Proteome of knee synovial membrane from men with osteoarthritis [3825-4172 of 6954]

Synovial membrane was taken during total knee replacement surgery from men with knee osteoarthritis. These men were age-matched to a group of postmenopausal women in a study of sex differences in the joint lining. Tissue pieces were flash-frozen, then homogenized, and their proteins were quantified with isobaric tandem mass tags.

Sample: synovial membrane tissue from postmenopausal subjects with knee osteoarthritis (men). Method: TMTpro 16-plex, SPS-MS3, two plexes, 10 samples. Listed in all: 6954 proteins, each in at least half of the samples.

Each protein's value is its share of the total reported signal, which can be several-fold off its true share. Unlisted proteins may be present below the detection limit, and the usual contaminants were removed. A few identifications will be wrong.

rank	symbol	protein id	protein name	share (ppm)	found in
3825	NHLRC3	Q5JS37	NHL repeat-containing protein 3	31	10/10
3826	XRCC4	Q13426	DNA repair protein XRCC4	31	10/10
3827	GTF2F1	P35269	General transcription factor IIF subunit 1	31	10/10
3828	RDH11	Q8TC12	Retinol dehydrogenase 11	31	10/10
3829	GGPS1	O95749	Geranylgeranyl pyrophosphate synthase	31	10/10
3830	ARHGAP27	Q6ZUM4	Rho GTPase-activating protein 27	31	10/10
3831	NSUN5	Q96P11	28S rRNA (cytosine-C(5))-methyltransferase	31	10/10
3832	METAP1	P53582	Methionine aminopeptidase 1	31	10/10
3833	USP10	Q14694	Ubiquitin carboxyl-terminal hydrolase 10	31	10/10
3834	IPO11	Q9UI26	Importin-11	31	10/10
3835	CDC42EP4	Q9H3Q1	Cdc42 effector protein 4	31	10/10
3836	RPL22	P35268	Large ribosomal subunit protein eL22	31	10/10
3837	MEPCE	Q7L2J0	7SK snRNA methylphosphate capping enzyme	31	10/10
3838	PTGDS	P41222	Prostaglandin-H2 D-isomerase	31	10/10
3839	PVR	P15151	Poliovirus receptor	31	10/10
3840	PPIE	Q9UNP9	Peptidyl-prolyl cis-trans isomerase E	31	10/10
3841	PPP2R5E	Q16537	Serine/threonine-protein phosphatase 2A 56 kDa regulatory subunit epsilon isoform	31	10/10
3842	NAA25	Q14CX7	N-alpha-acetyltransferase 25, NatB auxiliary subunit	31	10/10
3843	NUP188	Q5SRE5	Nucleoporin NUP188	31	10/10
3844	ALG3	Q92685	Dol-P-Man:Man(5)GlcNAc(2)-PP-Dol alpha-1,3-mannosyltransferase	31	10/10
3845	HERC1	Q15751	Probable E3 ubiquitin-protein ligase HERC1	31	10/10
3846	ABCB8	Q9NUT2	Mitochondrial potassium channel ATP-binding subunit	31	10/10
3847	FASTKD2	Q9NYY8	FAST kinase domain-containing protein 2, mitochondrial	31	10/10
3848	PAFAH1B3	Q15102	Platelet-activating factor acetylhydrolase IB subunit alpha1	30	10/10
3849	GGA3	Q9NZ52	ADP-ribosylation factor-binding protein GGA3	30	10/10
3850	SLIT3	O75094	Slit homolog 3 protein	30	10/10
3851	DNAJC2	Q99543	DnaJ homolog subfamily C member 2	30	10/10
3852	THOC3	Q96J01	THO complex subunit 3	30	10/10
3853	PPAT	Q06203	Amidophosphoribosyltransferase	30	10/10
3854	ZNF598	Q86UK7	E3 ubiquitin-protein ligase ZNF598	30	10/10
3855	DPH5	Q9H2P9	Diphthine methyl ester synthase	30	10/10
3856	RABGGTB	P53611	Geranylgeranyl transferase type-2 subunit beta	30	10/10
3857	CASP3	P42574	Caspase-3	30	10/10
3858	EIPR1	Q53HC9	EARP and GARP complex-interacting protein 1	30	10/10
3859	ARHGAP6	O43182	Rho GTPase-activating protein 6	30	10/10
3860	SIPA1	Q96FS4	Signal-induced proliferation-associated protein 1	30	10/10
3861	SAR1B	Q9Y6B6	Small COPII coat GTPase SAR1B	30	10/10
3862	GALNT7	Q86SF2	N-acetylgalactosaminyltransferase 7	30	10/10
3863	HSPA13	P48723	Heat shock 70 kDa protein 13	30	10/10
3864	EGLN1	Q9GZT9	Egl nine homolog 1	30	10/10
3865	OSGEP	Q9NPF4	tRNA N6-adenosine threonylcarbamoyltransferase	30	10/10
3866	COMMD8	Q9NX08	COMM domain-containing protein 8	30	6/10
3867	GATAD2B	Q8WXI9	Transcriptional repressor p66-beta	30	10/10
3868	SURF4	O15260	Surfeit locus protein 4	30	10/10
3869	DCTN5	Q9BTE1	Dynactin subunit 5	30	10/10
3870	EARS2	Q5JPH6	Nondiscriminating glutamyl-tRNA synthetase EARS2, mitochondrial	30	10/10
3871	NT5DC1	Q5TFE4	5'-nucleotidase domain-containing protein 1	30	10/10
3872	MRPL20	Q9BYC9	Large ribosomal subunit protein bL20m	30	10/10
3873	BRAT1	Q6PJG6	Integrator complex assembly factor BRAT1	30	10/10
3874	PAXX	Q9BUH6	Protein PAXX	30	10/10
3875	ATP11C	Q8NB49	Phospholipid-transporting ATPase IG	30	10/10
3876	TMEM126A	Q9H061	Transmembrane protein 126A	30	10/10
3877	CDV3	Q9UKY7	Protein CDV3 homolog	30	10/10
3878	CLASP2	O75122	CLIP-associating protein 2	30	10/10
3879	ARMCX2	Q7L311	Armadillo repeat-containing X-linked protein 2	30	10/10
3880	PIP5K1A	Q99755	Phosphatidylinositol 4-phosphate 5-kinase type-1 alpha	30	10/10
3881	FCGR2C	P31995	Low affinity immunoglobulin gamma Fc region receptor II-c	30	10/10
3882	HLA-C	P10321	HLA class I histocompatibility antigen, C alpha chain	30	10/10
3883	PFKFB2	O60825	6-phosphofructo-2-kinase/fructose-2,6-bisphosphatase 2	30	10/10
3884	TAX1BP3	O14907	Tax1-binding protein 3	30	10/10
3885	HLA-DQA1	P01909	HLA class II histocompatibility antigen, DQ alpha 1 chain	30	10/10
3886	SUPV3L1	Q8IYB8	ATP-dependent RNA helicase SUPV3L1, mitochondrial	30	10/10
3887	ZC3HC1	Q86WB0	Zinc finger C3HC-type protein 1	30	10/10
3888	RB1CC1	Q8TDY2	RB1-inducible coiled-coil protein 1	30	10/10
3889	DUSP12	Q9UNI6	Dual specificity protein phosphatase 12	30	10/10
3890	STAT5A	P42229	Signal transducer and activator of transcription 5A	30	10/10
3891	SNUPN	O95149	Snurportin-1	30	10/10
3892	PIN1	Q13526	Peptidyl-prolyl cis-trans isomerase NIMA-interacting 1	30	10/10
3893	UBE2V2	Q15819	Ubiquitin-conjugating enzyme E2 variant 2	30	10/10
3894	SLC4A2	P04920	Anion exchange protein 2	30	10/10
3895	TTC19	Q6DKK2	Tetratricopeptide repeat protein 19, mitochondrial	30	10/10
3896	MTIF3	Q9H2K0	Translation initiation factor IF-3, mitochondrial	30	10/10
3897	IFT74	Q96LB3	Intraflagellar transport protein 74 homolog	30	10/10
3898	BRIX1	Q8TDN6	Ribosome biogenesis protein BRX1 homolog	30	10/10
3899	ELAC2	Q9BQ52	Zinc phosphodiesterase ELAC protein 2	30	10/10
3900	ZNF185	O15231	Zinc finger protein 185	30	6/10
3901	TLR7	Q9NYK1	Toll-like receptor 7	30	10/10
3902	LIMD1	Q9UGP4	LIM domain-containing protein 1	30	10/10
3903	GDE1	Q9NZC3	Glycerophosphodiester phosphodiesterase 1	30	10/10
3904	MAP2K1	Q02750	Dual specificity mitogen-activated protein kinase kinase 1	30	10/10
3905	RRM2B	Q7LG56	Ribonucleoside-diphosphate reductase subunit M2 B	30	10/10
3906	PPP1R12B	O60237	Protein phosphatase 1 regulatory subunit 12B	30	10/10
3907	SYNGR2	O43760	Synaptogyrin-2	30	10/10
3908	MIOS	Q9NXC5	GATOR2 complex protein MIOS	30	10/10
3909	LIMS2	Q7Z4I7	LIM and senescent cell antigen-like-containing domain protein 2	30	10/10
3910	GCA	P28676	Grancalcin	29	10/10
3911	PLSCR4	Q9NRQ2	Phospholipid scramblase 4	29	10/10
3912	SERF2	P84101	Small EDRK-rich factor 2	29	10/10
3913	HPS3	Q969F9	BLOC-2 complex member HPS3	29	10/10
3914	MTA1	Q13330	Metastasis-associated protein MTA1	29	10/10
3915	MAP3K20	Q9NYL2	Mitogen-activated protein kinase kinase kinase 20	29	10/10
3916	ARHGAP26	Q9UNA1	Rho GTPase-activating protein 26	29	10/10
3917	ACSS1	Q9NUB1	Acetyl-coenzyme A synthetase 2-like, mitochondrial	29	10/10
3918	WDR3	Q9UNX4	WD repeat-containing protein 3	29	10/10
3919	GALNT16	Q8N428	Polypeptide N-acetylgalactosaminyltransferase 16	29	10/10
3920	MRPL46	Q9H2W6	Large ribosomal subunit protein mL46	29	10/10
3921	ABHD5	Q8WTS1	1-acylglycerol-3-phosphate O-acyltransferase ABHD5	29	10/10
3922	PARVG	Q9HBI0	Gamma-parvin	29	10/10
3923	AGFG2	O95081	Arf-GAP domain and FG repeat-containing protein 2	29	6/10
3924	FAM98A	Q8NCA5	Protein FAM98A	29	10/10
3925	DIDO1	Q9BTC0	Death-inducer obliterator 1	29	10/10
3926	RBKS	Q9H477	Ribokinase	29	10/10
3927	TRIP4	Q15650	Activating signal cointegrator 1	29	10/10
3928	FBXO7	Q9Y3I1	F-box only protein 7	29	10/10
3929	CA4	P22748	Carbonic anhydrase 4	29	10/10
3930	PPIH	O43447	Peptidyl-prolyl cis-trans isomerase H	29	10/10
3931	HIRIP3	Q9BW71	HIRA-interacting protein 3	29	10/10
3932	GNPAT	O15228	Dihydroxyacetone phosphate acyltransferase	29	10/10
3933	CMKLR1	Q99788	Chemerin-like receptor 1	29	10/10
3934	TMBIM6	P55061	Bax inhibitor 1	29	10/10
3935	DDX20	Q9UHI6	Probable ATP-dependent RNA helicase DDX20	29	10/10
3936	LYRM4	Q9HD34	LYR motif-containing protein 4	29	10/10
3937	CENPB	P07199	Major centromere autoantigen B	29	10/10
3938	CFDP1	Q9UEE9	Craniofacial development protein 1	29	10/10
3939	PEX5	P50542	Peroxisomal targeting signal 1 receptor	29	10/10
3940	FKBP1A	P62942	Peptidyl-prolyl cis-trans isomerase FKBP1A	29	10/10
3941	NUBPL	Q8TB37	Iron-sulfur cluster transfer protein NUBPL	29	10/10
3942	ASCC1	Q8N9N2	Activating signal cointegrator 1 complex subunit 1	29	10/10
3943	IRF2BPL	Q9H1B7	Probable E3 ubiquitin-protein ligase IRF2BPL	29	10/10
3944	UBL4A	P11441	Ubiquitin-like protein 4A	29	10/10
3945	POLE3	Q9NRF9	DNA polymerase epsilon subunit 3	29	10/10
3946	CHMP5	Q9NZZ3	Charged multivesicular body protein 5	29	10/10
3947	CCDC51	Q96ER9	Mitochondrial potassium channel	29	10/10
3948	MYG1	Q9HB07	MYG1 exonuclease	29	10/10
3949	PXDC1	Q5TGL8	PX domain-containing protein 1	29	10/10
3950	PTGES	O14684	Prostaglandin E synthase	29	10/10
3951	QTRT2	Q9H974	Queuine tRNA-ribosyltransferase accessory subunit 2	29	10/10
3952	BCKDK	O14874	Branched-chain alpha-ketoacid dehydrogenase kinase	29	10/10
3953	COQ7	Q99807	NADPH-dependent 3-demethoxyubiquinone 3-hydroxylase, mitochondrial	29	6/10
3954	POP1	Q99575	Ribonucleases P/MRP protein subunit POP1	29	10/10
3955	HLA-B	P01889	HLA class I histocompatibility antigen, B alpha chain	29	10/10
3956	PRMT3	O60678	Protein arginine N-methyltransferase 3	28	10/10
3957	PYCR2	Q96C36	Pyrroline-5-carboxylate reductase 2	28	10/10
3958	NDUFB6	O95139	NADH dehydrogenase [ubiquinone] 1 beta subcomplex subunit 6	28	10/10
3959	RAB43	Q86YS6	Ras-related protein Rab-43	28	10/10
3960	UEVLD	Q8IX04	Ubiquitin-conjugating enzyme E2 variant 3	28	10/10
3961	MAP3K4	Q9Y6R4	Mitogen-activated protein kinase kinase kinase 4	28	10/10
3962	FBLIM1	Q8WUP2	Filamin-binding LIM protein 1	28	10/10
3963	PTPRD	P23468	Receptor-type tyrosine-protein phosphatase delta	28	10/10
3964	PCDH1	Q08174	Protocadherin-1	28	10/10
3965	ACP6	Q9NPH0	Lysophosphatidic acid phosphatase type 6	28	10/10
3966	UPP1	Q16831	Uridine phosphorylase 1	28	10/10
3967	TIMM9	Q9Y5J7	Mitochondrial import inner membrane translocase subunit Tim9	28	10/10
3968	RIN3	Q8TB24	Ras and Rab interactor 3	28	10/10
3969	EXOSC8	Q96B26	Exosome complex component RRP43	28	10/10
3970	PARP10	Q53GL7	Protein mono-ADP-ribosyltransferase PARP10	28	10/10
3971	DENND4A	Q7Z401	C-myc promoter-binding protein	28	6/10
3972	RHOT1	Q8IXI2	Mitochondrial Rho GTPase 1	28	10/10
3973	DYRK1A	Q13627	Dual specificity tyrosine-phosphorylation-regulated kinase 1A	28	10/10
3974	MRPL16	Q9NX20	Large ribosomal subunit protein uL16m	28	10/10
3975	IRF2BP2	Q7Z5L9	Interferon regulatory factor 2-binding protein 2	28	10/10
3976	PPM1L	Q5SGD2	Protein phosphatase 1L	28	10/10
3977	LGALS8	O00214	Galectin-8	28	10/10
3978	SLC1A4	P43007	Neutral amino acid transporter A	28	10/10
3979	TBC1D13	Q9NVG8	TBC1 domain family member 13	28	10/10
3980	TOMM40L	Q969M1	Mitochondrial import receptor subunit TOM40B	28	9/10
3981	CASP7	P55210	Caspase-7	28	10/10
3982	DCTD	P32321	Deoxycytidylate deaminase	28	10/10
3983	TOR1B	O14657	Torsin-1B	28	10/10
3984	COMMD9	Q9P000	COMM domain-containing protein 9	28	10/10
3985	HVCN1	Q96D96	Voltage-gated hydrogen channel 1	28	10/10
3986	CYP51A1	Q16850	Lanosterol 14-alpha demethylase	28	10/10
3987	TTC33	Q6PID6	Tetratricopeptide repeat protein 33	28	10/10
3988	RING1	Q06587	E3 ubiquitin-protein ligase RING1	28	10/10
3989	RAB6A	P20340	Ras-related protein Rab-6A	28	10/10
3990	PXK	Q7Z7A4	PX domain-containing protein kinase-like protein	28	10/10
3991	ABHD6	Q9BV23	Monoacylglycerol lipase ABHD6	28	10/10
3992	SHBG	P04278	Sex hormone-binding globulin	28	10/10
3993	SDC2	P34741	Syndecan-2	28	10/10
3994	BLOC1S5	Q8TDH9	Biogenesis of lysosome-related organelles complex 1 subunit 5	28	10/10
3995	SNX30	Q5VWJ9	Sorting nexin-30	28	10/10
3996	GTF3C3	Q9Y5Q9	General transcription factor 3C polypeptide 3	28	10/10
3997	DCTPP1	Q9H773	dCTP pyrophosphatase 1	28	6/10
3998	KDM3B	Q7LBC6	Lysine-specific demethylase 3B	28	10/10
3999	AKR1C3	P42330	Aldo-keto reductase family 1 member C3	28	10/10
4000	COL21A1	Q96P44	Collagen alpha-1(XXI) chain	28	10/10
4001	PHKA2	P46019	Phosphorylase b kinase regulatory subunit alpha, liver isoform	28	10/10
4002	MLYCD	O95822	Malonyl-CoA decarboxylase, mitochondrial	28	10/10
4003	LSM7	Q9UK45	U6 snRNA-associated Sm-like protein LSm7	28	10/10
4004	ARHGAP22	Q7Z5H3	Rho GTPase-activating protein 22	28	10/10
4005	TBC1D10A	Q9BXI6	TBC1 domain family member 10A	28	10/10
4006	PELO	Q9BRX2	Protein pelota homolog	28	10/10
4007	NUTF2	P61970	Nuclear transport factor 2	28	6/10
4008	MRPL38	Q96DV4	Large ribosomal subunit protein mL38	28	10/10
4009	USP19	O94966	Ubiquitin carboxyl-terminal hydrolase 19	27	10/10
4010	CADPS2	Q86UW7	Calcium-dependent secretion activator 2	27	6/10
4011	INTS11	Q5TA45	Integrator complex subunit 11	27	10/10
4012	CDKN2C	P42773	Cyclin-dependent kinase 4 inhibitor C	27	10/10
4013	PROZ	P22891	Vitamin K-dependent protein Z	27	10/10
4014	ARID2	Q68CP9	AT-rich interactive domain-containing protein 2	27	10/10
4015	MAPKAPK3	Q16644	MAP kinase-activated protein kinase 3	27	10/10
4016	NME7	Q9Y5B8	Nucleoside diphosphate kinase homolog 7	27	10/10
4017	TMCO3	Q6UWJ1	Transmembrane and coiled-coil domain-containing protein 3	27	10/10
4018	LRRC8C	Q8TDW0	Volume-regulated anion channel subunit LRRC8C	27	10/10
4019	ZNF207	O43670	BUB3-interacting and GLEBS motif-containing protein ZNF207	27	10/10
4020	ACAA1	P09110	3-ketoacyl-CoA thiolase, peroxisomal	27	10/10
4021	GALNT5	Q7Z7M9	Polypeptide N-acetylgalactosaminyltransferase 5	27	10/10
4022	FHL5	Q5TD97	Four and a half LIM domains protein 5	27	10/10
4023	SYAP1	Q96A49	Synapse-associated protein 1	27	10/10
4024	ENOPH1	Q9UHY7	Enolase-phosphatase E1	27	10/10
4025	SH3BP5	O60239	SH3 domain-binding protein 5	27	10/10
4026	DIMT1	Q9UNQ2	Dimethyladenosine transferase	27	10/10
4027	ASRGL1	Q7L266	Isoaspartyl peptidase/L-asparaginase	27	10/10
4028	MORF4L1	Q9UBU8	Mortality factor 4-like protein 1	27	10/10
4029	BTF3L4	Q96K17	Transcription factor BTF3 homolog 4	27	10/10
4030	CCDC25	Q86WR0	Coiled-coil domain-containing protein 25	27	10/10
4031	SFRP2	Q96HF1	Secreted frizzled-related protein 2	27	10/10
4032	KDELR1	P24390	ER lumen protein-retaining receptor 1	27	10/10
4033	FGFR4	P22455	Fibroblast growth factor receptor 4	27	10/10
4034	CDKAL1	Q5VV42	Threonylcarbamoyladenosine tRNA methylthiotransferase	27	10/10
4035	CDK16	Q00536	Cyclin-dependent kinase 16	27	10/10
4036	DUSP22	Q9NRW4	Dual specificity protein phosphatase 22	27	10/10
4037	CDIPT	O14735	CDP-diacylglycerol--inositol 3-phosphatidyltransferase	27	10/10
4038	SCO1	O75880	Protein SCO1 homolog, mitochondrial	27	10/10
4039	SSR3	Q9UNL2	Translocon-associated protein subunit gamma	27	10/10
4040	PRTFDC1	Q9NRG1	Phosphoribosyltransferase domain-containing protein 1	27	10/10
4041	SRRM1	Q8IYB3	Serine/arginine repetitive matrix protein 1	27	10/10
4042	ELP2	Q6IA86	Elongator complex protein 2	27	10/10
4043	PSMG2	Q969U7	Proteasome assembly chaperone 2	27	10/10
4044	NDUFS8	O00217	NADH dehydrogenase [ubiquinone] iron-sulfur protein 8, mitochondrial	27	10/10
4045	DDX56	Q9NY93	Probable ATP-dependent RNA helicase DDX56	27	10/10
4046	FGGY	Q96C11	FGGY carbohydrate kinase domain-containing protein	27	10/10
4047	MCM5	P33992	DNA replication licensing factor MCM5	27	10/10
4048	ZHX2	Q9Y6X8	Zinc fingers and homeoboxes protein 2	27	10/10
4049	COQ5	Q5HYK3	2-methoxy-6-polyprenyl-1,4-benzoquinol methylase, mitochondrial	27	10/10
4050	FAM91A1	Q658Y4	Protein FAM91A1	27	10/10
4051	HMGA1	P17096	High mobility group protein HMG-I/HMG-Y	27	10/10
4052	TBC1D10B	Q4KMP7	TBC1 domain family member 10B	27	10/10
4053	BICC1	Q9H694	Protein bicaudal C homolog 1	27	10/10
4054	SNX21	Q969T3	Sorting nexin-21	27	10/10
4055	PDK3	Q15120	[Pyruvate dehydrogenase (acetyl-transferring)] kinase isozyme 3, mitochondrial	27	10/10
4056	NEDD1	Q8NHV4	Protein NEDD1	27	6/10
4057	PIK3R1	P27986	Phosphatidylinositol 3-kinase regulatory subunit alpha	27	10/10
4058	RPRD1B	Q9NQG5	Regulation of nuclear pre-mRNA domain-containing protein 1B	27	10/10
4059	BCAS3	Q9H6U6	BCAS3 microtubule associated cell migration factor	27	10/10
4060	BCR	P11274	Breakpoint cluster region protein	27	10/10
4061	BYSL	Q13895	Bystin	27	10/10
4062	ATP7A	Q04656	Copper-transporting ATPase 1	27	10/10
4063	NCOA7	Q8NI08	Nuclear receptor coactivator 7	27	10/10
4064	LPA	P08519	Apolipoprotein(a)	27	10/10
4065	NPR2	P20594	Atrial natriuretic peptide receptor 2	27	10/10
4066	AHSP	Q9NZD4	Alpha-hemoglobin-stabilizing protein	27	6/10
4067	RFC4	P35249	Replication factor C subunit 4	27	10/10
4068	TRA2B	P62995	Transformer-2 protein homolog beta	27	10/10
4069	IFT81	Q8WYA0	Intraflagellar transport protein 81 homolog	27	10/10
4070	DTD1	Q8TEA8	D-aminoacyl-tRNA deacylase 1	27	10/10
4071	PHF6	Q8IWS0	PHD finger protein 6	27	10/10
4072	BOP1	Q14137	Ribosome biogenesis protein BOP1	27	10/10
4073	MAN1B1	Q9UKM7	Endoplasmic reticulum mannosyl-oligosaccharide 1,2-alpha-mannosidase	26	10/10
4074	WDR45B	Q5MNZ6	WD repeat domain phosphoinositide-interacting protein 3	26	10/10
4075	NFXL1	Q6ZNB6	NF-X1-type zinc finger protein NFXL1	26	10/10
4076	MRPL17	Q9NRX2	Large ribosomal subunit protein bL17m	26	10/10
4077	RBMX	P38159	RNA-binding motif protein, X chromosome	26	10/10
4078	CNOT10	Q9H9A5	CCR4-NOT transcription complex subunit 10	26	10/10
4079	MVD	P53602	Diphosphomevalonate decarboxylase	26	10/10
4080	SIDT2	Q8NBJ9	SID1 transmembrane family member 2	26	10/10
4081	SCAMP4	Q969E2	Secretory carrier-associated membrane protein 4	26	6/10
4082	THOC7	Q6I9Y2	THO complex subunit 7	26	10/10
4083	MCUR1	Q96AQ8	Mitochondrial calcium uniporter regulator 1	26	10/10
4084	TAOK2	Q9UL54	Serine/threonine-protein kinase TAO2	26	10/10
4085	IFI35	P80217	Interferon-induced 35 kDa protein	26	10/10
4086	HMCN1	Q96RW7	Hemicentin-1	26	10/10
4087	TPRG1L	Q5T0D9	Tumor protein p63-regulated gene 1-like protein	26	10/10
4088	CHI3L1	P36222	Chitinase-3-like protein 1	26	10/10
4089	PPIG	Q13427	Peptidyl-prolyl cis-trans isomerase G	26	10/10
4090	AKT3	Q9Y243	RAC-gamma serine/threonine-protein kinase	26	10/10
4091	RFC5	P40937	Replication factor C subunit 5	26	10/10
4092	AARS2	Q5JTZ9	Alanine--tRNA ligase, mitochondrial	26	10/10
4093	HAS1	Q92839	Hyaluronan synthase 1	26	10/10
4094	FXR2	P51116	RNA-binding protein FXR2	26	10/10
4095	ABCB6	Q9NP58	ATP-binding cassette sub-family B member 6	26	10/10
4096	STARD13	Q9Y3M8	StAR-related lipid transfer protein 13	26	10/10
4097	STEAP2	Q8NFT2	Metalloreductase STEAP2	26	10/10
4098	SMAP1	Q8IYB5	Stromal membrane-associated protein 1	26	10/10
4099	VPS26C	O14972	Vacuolar protein sorting-associated protein 26C	26	10/10
4100	IGBP1	P78318	Immunoglobulin-binding protein 1	26	10/10
4101	KRAS	P01116	GTPase KRas	26	10/10
4102	CTDSPL2	Q05D32	CTD small phosphatase-like protein 2	26	10/10
4103	KRR1	Q13601	KRR1 small subunit processome component homolog	26	10/10
4104	SOWAHC	Q53LP3	Ankyrin repeat domain-containing protein SOWAHC	26	10/10
4105	XPC	Q01831	DNA repair protein complementing XP-C cells	26	10/10
4106	RTN3	O95197	Reticulon-3	26	10/10
4107	P3H4	Q92791	Endoplasmic reticulum protein SC65	26	10/10
4108	EHD3	Q9NZN3	EH domain-containing protein 3	26	10/10
4109	SMYD5	Q6GMV2	Protein-lysine N-trimethyltransferase SMYD5	26	10/10
4110	SGPL1	O95470	Sphingosine-1-phosphate lyase 1	26	10/10
4111	MRPS23	Q9Y3D9	Small ribosomal subunit protein mS23	26	10/10
4112	GSTT1	P30711	Glutathione S-transferase theta-1	26	10/10
4113	C1QTNF3	Q9BXJ4	Complement C1q tumor necrosis factor-related protein 3	26	10/10
4114	OMA1	Q96E52	Metalloendopeptidase OMA1, mitochondrial	26	10/10
4115	AACS	Q86V21	Acetoacetyl-CoA synthetase	26	10/10
4116	OSTM1	Q86WC4	Osteopetrosis-associated transmembrane protein 1	26	10/10
4117	PON2	Q15165	Serum paraoxonase/arylesterase 2	26	10/10
4118	ARMC9	Q7Z3E5	LisH domain-containing protein ARMC9	26	10/10
4119	RPS6KA5	O75582	Ribosomal protein S6 kinase alpha-5	26	6/10
4120	BIN2	Q9UBW5	Bridging integrator 2	26	6/10
4121	USP11	P51784	Ubiquitin carboxyl-terminal hydrolase 11	26	10/10
4122	STK25	O00506	Serine/threonine-protein kinase 25	26	10/10
4123	FKBP14	Q9NWM8	Peptidyl-prolyl cis-trans isomerase FKBP14	26	10/10
4124	PDE5A	O76074	cGMP-specific 3',5'-cyclic phosphodiesterase	25	10/10
4125	SLC25A22	Q9H936	Mitochondrial glutamate carrier 1	25	10/10
4126	KIF16B	Q96L93	Kinesin-like protein KIF16B	25	10/10
4127	BANF1	O75531	Barrier-to-autointegration factor	25	10/10
4128	TSC22D4	Q9Y3Q8	TSC22 domain family protein 4	25	10/10
4129	LPIN1	Q14693	Phosphatidate phosphatase LPIN1	25	10/10
4130	USP4	Q13107	Ubiquitin carboxyl-terminal hydrolase 4	25	10/10
4131	DDA1	Q9BW61	DET1- and DDB1-associated protein 1	25	10/10
4132	PKD2	Q13563	Polycystin-2	25	10/10
4133	GIMAP5	Q96F15	GTPase IMAP family member 5	25	10/10
4134	RBM3	P98179	RNA-binding protein 3	25	10/10
4135	SCFD2	Q8WU76	Sec1 family domain-containing protein 2	25	10/10
4136	RICTOR	Q6R327	Rapamycin-insensitive companion of mTOR	25	10/10
4137	RPS28	P62857	Small ribosomal subunit protein eS28	25	10/10
4138	ARRB2	P32121	Beta-arrestin-2	25	10/10
4139	SRSF4	Q08170	Serine/arginine-rich splicing factor 4	25	10/10
4140	NRP2	O60462	Neuropilin-2	25	10/10
4141	SNF8	Q96H20	Vacuolar-sorting protein SNF8	25	10/10
4142	CYB5B	O43169	Cytochrome b5 type B	25	10/10
4143	HACE1	Q8IYU2	E3 ubiquitin-protein ligase HACE1	25	10/10
4144	NELFCD	Q8IXH7	Negative elongation factor C/D	25	10/10
4145	ACOX2	Q99424	Peroxisomal acyl-coenzyme A oxidase 2	25	10/10
4146	UROD	P06132	Uroporphyrinogen decarboxylase	25	10/10
4147	CYP4X1	Q8N118	Cytochrome P450 4X1	25	10/10
4148	MCM3AP	O60318	Germinal-center associated nuclear protein	25	10/10
4149	PRR12	Q9ULL5	Proline-rich protein 12	25	10/10
4150	NELFA	Q9H3P2	Negative elongation factor A	25	10/10
4151	RBFOX1	Q9NWB1	RNA binding protein fox-1 homolog 1	25	10/10
4152	GNPTG	Q9UJJ9	N-acetylglucosamine-1-phosphotransferase subunit gamma	25	10/10
4153	DTNBP1	Q96EV8	Dysbindin	25	10/10
4154	C1QTNF5	Q9BXJ0	Complement C1q tumor necrosis factor-related protein 5	25	10/10
4155	MPP7	Q5T2T1	MAGUK p55 subfamily member 7	25	10/10
4156	MAP2K3	P46734	Dual specificity mitogen-activated protein kinase kinase 3	25	10/10
4157	MIER1	Q8N108	Mesoderm induction early response protein 1	25	6/10
4158	PDPK1	O15530	3-phosphoinositide-dependent protein kinase 1	25	10/10
4159	INTS4	Q96HW7	Integrator complex subunit 4	25	10/10
4160	PNPLA8	Q9NP80	Calcium-independent phospholipase A2-gamma	25	10/10
4161	HTRA2	O43464	Serine protease HTRA2, mitochondrial	25	10/10
4162	NFIB	O00712	Nuclear factor 1 B-type	25	10/10
4163	SLC30A9	Q6PML9	Proton-coupled zinc antiporter SLC30A9, mitochondrial	25	10/10
4164	HDHD5	Q9BXW7	Haloacid dehalogenase-like hydrolase domain-containing 5	25	10/10
4165	TXNIP	Q9H3M7	Thioredoxin-interacting protein	25	10/10
4166	NOP2	P46087	28S rRNA (cytosine(4447)-C(5))-methyltransferase	25	10/10
4167	GBP4	Q96PP9	Guanylate-binding protein 4	25	10/10
4168	LYST	Q99698	Lysosomal-trafficking regulator	25	10/10
4169	PLTP	P55058	Phospholipid transfer protein	25	10/10
4170	TTC4	O95801	Tetratricopeptide repeat protein 4	25	10/10
4171	CEMIP	Q8WUJ3	Cell migration-inducing and hyaluronan-binding protein	25	10/10
4172	NAIP	Q13075	Baculoviral IAP repeat-containing protein 1	25	6/10